# Caenorhabditis elegans hpo-32, Remorin_C domain-containing protein

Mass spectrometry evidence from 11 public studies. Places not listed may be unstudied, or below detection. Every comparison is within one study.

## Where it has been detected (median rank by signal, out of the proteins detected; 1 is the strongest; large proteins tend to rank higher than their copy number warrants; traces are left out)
- adult worm [rank 430 of 1900 (1 study)]
- young adult [rank 1900 of 5400 (1 study)]
- whole animal [rank 1900 of 4700 (2 studies, 1400 to 2400)]
- whole organism [rank 2000 of 4500 (1 study)]
- whole body [rank 2400 of 5200 (2 studies, 1600 to 3200)]

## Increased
- adult day 10 vs adult day 1 [single whole adult Caenorhabditis elegans worms]: 6.7-fold (n=10)
- adult day 10 vs adult day 5 [single whole adult Caenorhabditis elegans worms]: 4.7-fold (n=10)
- lin-52(n771) mutant vs wild type, both mock-treated [whole L1 larvae of Caenorhabditis elegans]: 3.6-fold (n=5)
- lin-52(n771) mutant vs wild type, both UV-B irradiated (60 mJ/cm2, 6 h) [whole L1 larvae of Caenorhabditis elegans]: 5.5-fold (n=5)
- UV-B (60 mJ/cm2, 6 h) vs mock treatment [whole L1 larvae of Caenorhabditis elegans (wild type N2)]: 2.3-fold (n=5)
- UV-B (60 mJ/cm2, 6 h) vs mock treatment [whole L1 larvae of Caenorhabditis elegans lin-52(n771) mutants]: 3.1-fold (n=5)
- day 5 vs day 1 of adulthood, wild type [whole adult C. elegans worms]: 1.7-fold (n=4)
- day 15 vs day 1 of adulthood, wild type [whole adult C. elegans worms]: 2-fold (n=4)
- tif-1A RNAi vs control RNAi at adult day 12 [whole adult Caenorhabditis elegans worms fed E. coli HT115]: 8.2-fold (n=5)

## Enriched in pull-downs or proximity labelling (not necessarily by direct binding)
- UV-crosslinked vs non-crosslinked oligo(dT) capture, vhl-1(ok161) mutant [oligo(dT) pull-downs from young adult vhl-1(ok161) mutant Caenorhabditis elegans worms]: quantified only in vhl-1 crosslinked (n=2)